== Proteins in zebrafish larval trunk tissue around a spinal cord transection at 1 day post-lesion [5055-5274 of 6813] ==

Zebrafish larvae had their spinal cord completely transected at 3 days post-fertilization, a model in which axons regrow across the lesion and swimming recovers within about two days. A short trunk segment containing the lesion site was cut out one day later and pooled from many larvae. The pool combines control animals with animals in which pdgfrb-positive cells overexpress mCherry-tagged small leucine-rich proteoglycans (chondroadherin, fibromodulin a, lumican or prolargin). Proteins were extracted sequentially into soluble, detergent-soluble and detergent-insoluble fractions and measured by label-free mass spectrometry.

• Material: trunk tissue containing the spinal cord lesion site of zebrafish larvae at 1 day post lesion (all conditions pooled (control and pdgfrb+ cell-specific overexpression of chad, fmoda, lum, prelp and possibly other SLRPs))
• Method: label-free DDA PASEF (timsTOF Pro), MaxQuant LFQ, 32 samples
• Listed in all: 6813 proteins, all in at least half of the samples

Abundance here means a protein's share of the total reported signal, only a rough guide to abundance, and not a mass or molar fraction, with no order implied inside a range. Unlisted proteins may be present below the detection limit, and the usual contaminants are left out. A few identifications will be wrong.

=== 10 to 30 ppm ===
A0A2R8Q0Z9 (Uncharacterized protein); A0A2R8RTY0 (Guanylate kinase-like domain-containing protein); abhd14a (Protein ABHD14A); acacb (Acetyl-CoA carboxylase); acox3 (Acyl-coenzyme A oxidase); acsbg2 (Acyl-CoA synthetase bubblegum family member 2); adrbk2 (G protein-coupled receptor kinase); ago4 (Protein argonaute-4); aim1b (Crystallin beta-gamma domain-containing 1b); ank1a (Ankyrin 1, erythrocytic a); ankrd40 (Ankyrin repeat domain 40); anks1aa (Ankyrin repeat and sterile alpha motif domain-containing 1Aa); ano10a (Anoctamin); aqp3a (Aquaglyceroporin-3); arg2 (Arginase); arl14ep (ADP-ribosylation factor-like 14 effector protein); arl6 (ADP-ribosylation factor-like protein 6); armc8 (Armadillo repeat-containing protein 8); arpin (Arpin); asah1b (Ceramidase); atg2a (Autophagy-related protein 2 homolog A); atp6ap1b (ATPase H+-transporting accessory protein 1b); atrxl (ATP-dependent helicase ATRX); baiap2a (Brain-specific angiogenesis inhibitor 1-associated protein 2); baiap2l1a (BAR/IMD domain-containing adaptor protein 2-like 1a); bcl10 (BCL10 immune-signaling adaptor); bcs1l (Mitochondrial chaperone BCS1); bnipl (BCL2-interacting protein-like).
cant1a (Calcium-activated nucleotidase 1a); cant1b (Calcium-activated nucleotidase 1b); ccar1 (Cell division cycle and apoptosis regulator 1); ccnk (Cyclin-K); cd9b (Tetraspanin); cdk2 (Cyclin-dependent kinase 2); cdk7 (Cell division protein kinase 7); cfdp1 (Craniofacial development protein 1); chchd2 (Chchd2l protein); chchd6a (MICOS complex subunit mic25a); chrac1 (Chromatin accessibility complex subunit 1); clp1 (Polyribonucleotide 5'-hydroxyl-kinase Clp1); clpb (AAA domain-containing protein); cmtr1 (Cap-specific mRNA (nucleoside-2'-O-)-methyltransferase 1); cnot10 (CCR4-NOT transcription complex subunit 10); cog6 (Conserved oligomeric Golgi complex subunit 6); colgalt2 (Collagen beta(1-O)galactosyltransferase 2); coro2a (Coronin); CR388046.3 (Vacuolar protein sorting 13 homolog C); creb1b (Creb1 protein); cryzl1 (Crystallin, zeta (Quinone reductase)-like 1); csnk1g1 (Casein kinase I isoform gamma-1); cul4a (Cullin 4A); cyp7b1 (Cytochrome P450, family 7, subfamily B, polypeptide 1); cyth1a (Cytohesin 1-like protein); dao.2 (D-amino-acid oxidase, tandem duplicate 2); dckl1b (Doublecortin-like kinase 1b); dcp1a (Decapping mRNA 1A).
dcun1d5 (DCN1-like protein); ddx51 (ATP-dependent RNA helicase DDX51); ddx52 (RNA helicase); dnase2 (Deoxyribonuclease II); dyrk1b (Dual-specificity kinase); eif2d (Eukaryotic translation initiation factor 2D); elac2 (ElaC homolog protein 2); eml1 (EMAP-like 1); eya3 (Eyes absent homolog); fam129aa (Niban apoptosis regulator 1a); fam173a (Adenine nucleotide translocase lysine methyltransferase); fam76b (Protein FAM76B); fkbp15b (Peptidylprolyl isomerase); fndc3ba (Fibronectin type III domain-containing 3Ba); galnt1 (Polypeptide N-acetylgalactosaminyltransferase); gdpd1 (Glycerophosphodiester phosphodiesterase domain-containing 1); ggcx (Gamma-glutamyl carboxylase); gnai3 (Gnai3 protein); hapln3 (Hyaluronan and proteoglycan link protein 3); hprt1l (Hypoxanthine phosphoribosyltransferase); hycc1 (Hyccin); ikbkb (I-kappa-B kinase); inpp5b (Phosphoinositide 5-phosphatase); kalrnb (Kalirin RhoGEF kinase b); kdsr (3-dehydrosphinganine reductase); klhl30 (Kelch-like family member 30); kras (Small monomeric GTPase); las1l (LAS1-like ribosome biogenesis factor).
lmf2a (Lipase maturation factor); LOC100150119 (Si:cabz01007802.1); LOC100329390 (TFIIS N-terminal domain-containing protein); LOC100333838 (PLAC domain-containing protein); LOC100334106 (SEC7 domain-containing protein); LOC560222 (RNA (guanine-9-)-methyltransferase domain-containing protein 2); LOC568872 (Anion exchange protein); LOC792822 (Spindlin a); lyrm4 (LYR motif-containing protein 4); map2 (Microtubule-associated protein 2); map2k2b (Mitogen-activated protein kinase kinase 2b); mapk9 (Mitogen-activated protein kinase); mcm6l (DNA helicase); meak7 (MTOR-associated protein MEAK7); med1 (Mediator of RNA polymerase II transcription subunit 1); med21 (Mediator of RNA polymerase II transcription subunit 21); med27 (Mediator of RNA polymerase II transcription subunit 27); metap2a (Methionine aminopeptidase 2); mettl13 (eEF1A lysine and N-terminal methyltransferase); mgll (Monoglyceride lipase); mkrn2 (E3 ubiquitin-protein ligase makorin-2); morc2 (MORC family CW-type zinc finger 2); mrpl43 (Mitochondrial ribosomal protein L43); mrps24 (Small ribosomal subunit protein uS3m); narfl (Cytosolic Fe-S cluster assembly factor narfl); nat9 (N-acetyltransferase 9 (GCN5-related, putative)); ndufaf1 (Complex I intermediate-associated protein 30, mitochondrial); nedd4l (HECT-type E3 ubiquitin transferase).
neil1 (Nei endonuclease VIII-like 1); nol9 (Polynucleotide 5'-hydroxyl-kinase NOL9); nop53 (Ribosome biogenesis protein NOP53); nsmaf (Neutral sphingomyelinase (N-SMase) activation-associated factor); nt5c2a (5-nucleotidase, cytosolic IIa); nudt12 (NAD-capped RNA hydrolase NUDT12); p33monox (Putative monooxygenase p33MONOX); pak1 (Non-specific serine/threonine protein kinase); pak2b (Non-specific serine/threonine protein kinase); pak4 (Non-specific serine/threonine protein kinase); palm3 (Paralemmin 3); pbk (Lymphokine-activated killer T-cell-originated protein kinase homolog); pcf11 (PCF11 cleavage and polyadenylation factor subunit); pde6d (Retinal rod rhodopsin-sensitive cGMP 3,5-cyclic phosphodiesterase subunit delta); pdss2 (Prenyl (decaprenyl) diphosphate synthase, subunit 2); pih1d1 (PIH1 domain-containing protein 1); pla2g6 (Phospholipase A2, group VI (cytosolic, calcium-independent)); plxna4 (Plexin-A4); plxnb1a (Plexin b1a); pnpla7a (Chloride intracellular channel 3); ppardb (Peroxisome proliferator-activated receptor delta b); ppig (Peptidylprolyl isomerase G (cyclophilin G)); ppp2r3a (Protein phosphatase 2, regulatory subunit B, alpha); prkaa2 (5-AMP-activated protein kinase catalytic subunit alpha-2); prnprs3 (Prion protein,-related sequence 3); prodha (Proline dehydrogenase); psip1a (PC4 and SFRS1-interacting protein 1a); psmf1 (Proteasome inhibitor PI31 subunit).
ptpn9b (Protein tyrosine phosphatase non-receptor type 9b); ptprsa (Protein-tyrosine-phosphatase); purb (Transcriptional regulator protein Pur-beta); pvrl1b (Nectin cell adhesion molecule 1b); qpctla (Glutaminyl-peptide cyclotransferase); rab3da (RAB3D, member RAS oncogene family, a); rabgap1 (RAB GTPase-activating protein 1); rabgap1l (RAB GTPase-activating protein 1-like); ralab (Small monomeric GTPase); ralgapb (Ral GTPase-activating protein non-catalytic subunit beta); rbm22 (Pre-mRNA-splicing factor RBM22); rbm42 (RNA-binding protein 42); rcn2 (Reticulocalbin 2); rdh10a (Retinol dehydrogenase 10-A); retsat.1 (All-trans-retinol 13,14-reductase); rhoj (Ras homolog family member J); rnaseh2c (Ribonuclease H2, subunit C); rnf40 (E3 ubiquitin protein ligase); rpp30 (Ribonuclease P/MRP 30 subunit); samhd1 (Deoxynucleoside triphosphate triphosphohydrolase SAMHD1); scamp3 (Secretory carrier-associated membrane protein); scrn2 (Secernin-2); sdhaf3 (Succinate dehydrogenase assembly factor 3, mitochondrial); setd6 (N-lysine methyltransferase setd6); si:ch211-13c6.2 (Si:ch211-13c6.2); si:ch211-213a13.1 (Carcinoembryonic antigen-related cell adhesion molecule 1); si:ch211-216l23.2; si:ch211-266o15.1 (Si:ch211-266o15.1).
si:dkey-182g1.2 (Si:dkey-182g1.2); si:dkey-9l20.3 (Si:dkey-9l20.3); si:dkeyp-27c8.2 (Si:dkeyp-27c8.2); si:dkeyp-77c8.2 (Si:dkeyp-77c8.2); slu7 (Pre-mRNA-splicing factor SLU7); smyd5 (Protein-lysine N-trimethyltransferase SMYD5); sntb2 (Syntrophin, beta 2); snx17 (Sorting nexin-17); sorl1 (Low-density lipoprotein receptor relative with 11 ligand-binding repeats); spag1a (Sperm-associated antigen 1A); spast (Spastin); spra (Sepiapterin reductase); ston2 (Stonin 2); sugp1 (SURP and G patch domain-containing 1); synj2bp (Synaptojanin 2-binding protein); taf10 (Transcription initiation factor TFIID subunit 10); taf5 (TAF5 RNA polymerase II, TATA box-binding protein (TBP)-associated factor); tfdp1a (Transcription factor); tgfb2 (Latency-associated peptide); tgfbrap1 (Transforming growth factor-beta receptor-associated protein 1 homolog); tmem177 (Transmembrane protein 177); tns2b (Tensin 2b); tp53i3 (PKS_ER domain-containing protein); trappc10 (Trafficking protein particle complex 10); tulp4a (TUB-like protein 4a); ube2v1 (Ubiquitin-conjugating enzyme E2 variant 1); ubr1 (E3 ubiquitin-protein ligase); ubxn7 (UBX domain protein 7).
ugt5c3 (UDP-glucuronosyltransferase); ugt8 (UDP glycosyltransferase 8); urm1 (Ubiquitin-related modifier 1); ush1c (Usher syndrome 1C); usp25 (Ubiquitin-specific peptidase 25); vps41 (Vacuolar protein sorting-associated protein 41 homolog); wapalb (WAPL cohesin release factor b); wbscr22 (BUD23 rRNA methyltransferase and ribosome maturation factor); wdr33 (WD repeat domain 33); wdr81 (WD repeat-containing protein 81); xpo4 (Exportin-4); zc3h13 (Zinc finger CCCH-type-containing 13); zc3h14 (Zinc finger CCCH domain-containing protein 14); zer1 (Zyg-11-related, cell cycle regulator); zgc:174917 (Uncharacterized protein LOC565650); zgc:193538 (PAXX non-homologous end joining factor); zgc:194209 (Adipocyte plasma membrane-associated protein); zgc:77077 (15-hydroxyprostaglandin dehydrogenase [NAD(+)]); zgc:77816 (Deoxyribonuclease 1-like 4, tandem duplicate 2); zmp:0000001082; zmym4.2 (Si:ch211-173p18.3); znf319 (Zinc finger protein 319b); znf839 (Zinc finger protein 839); znrd2 (Protein ZNRD2).